Rattus norvegicus LOC100361143 (Ribosomal protein L30-like)

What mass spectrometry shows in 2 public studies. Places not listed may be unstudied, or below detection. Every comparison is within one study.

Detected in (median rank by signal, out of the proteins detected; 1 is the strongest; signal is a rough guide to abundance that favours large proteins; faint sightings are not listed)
Sertoli cells [#510 of 4400 (1 study)]
spermatocytes [#650 of 4300 (1 study)]
spermatids [#650 of 4200 (1 study)]
PC12 cells [#1500 of 3600 (1 study)]